At5g07970 (Uncharacterized protein At5g07970), Arabidopsis thaliana

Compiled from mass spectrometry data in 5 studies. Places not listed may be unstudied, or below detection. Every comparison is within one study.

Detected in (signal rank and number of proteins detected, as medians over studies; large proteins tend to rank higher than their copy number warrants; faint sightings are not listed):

* seedling — no. 3400 of 5800 (1 study)

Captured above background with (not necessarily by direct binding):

* anti-GFP pull-downs from three-week-old Arabidopsis thaliana plants | SWP73B-YFP pull-down vs YFP-only control | 320x (n=6)
* streptavidin pull-downs from 10-day-old Arabidopsis thaliana seedlings | ACINUSΔRSB-TurboID vs TurboID-YFP control | 5.1x (n=3)
* streptavidin pull-downs from Arabidopsis thaliana seedlings expressing RGA-TurboID vs streptavidin pull-downs from Arabidopsis thaliana seedlings expressing GFP-TurboID | RGA-TurboID pull-down vs GFP-TurboID control | 5.8x (n=3)
* GFP-trap pull-downs from nuclei of Arabidopsis thaliana shoot tissue | CHR4 pull-down vs YFP alone | 52x (n=3)